== Pseudomonas aeruginosa atpC ATP synthase epsilon chain ==

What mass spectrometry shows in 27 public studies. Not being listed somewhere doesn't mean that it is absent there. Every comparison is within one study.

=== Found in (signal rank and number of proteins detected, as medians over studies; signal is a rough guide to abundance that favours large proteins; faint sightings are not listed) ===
- intracellular in epithelial cells (Pseudomonas aeruginosa with Homo sapiens)	#180 of 4200 (1 study)
- cultured cells	#290 of 2400 (21 studies, middle half 220 to 370)
- cultured cells (Pseudomonas aeruginosa with Pseudomonas phage phiKZ)	#650 of 3000 (2 studies, 310 to 990)
- cultured cells (Pseudomonas aeruginosa with Pseudomonas phage WCHPA-P1)	#1000 of 3400 (1 study)

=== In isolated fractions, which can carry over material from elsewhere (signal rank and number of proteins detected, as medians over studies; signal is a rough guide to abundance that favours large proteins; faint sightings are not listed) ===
- cultured cells, membranes	#25 of 3600 (1 study)
- cultured cells, extracellular vesicles	#130 of 1800 (1 study)
- cultured cells, soluble fraction	#220 of 2200 (1 study)

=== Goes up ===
- carbenicillin (4 h) vs untreated 4 h control [Pseudomonas aeruginosa clinical isolate LESB58 grown in cation-adjusted Mueller-Hinton broth]: 1.8-fold (n=4)

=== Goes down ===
- 6 h vs 1 h of growth [Pseudomonas aeruginosa PA14 liquid cultures]: 2.2-fold (n=4)
- 10 h vs 1 h of growth [Pseudomonas aeruginosa PA14 liquid cultures]: 1.8-fold (n=4)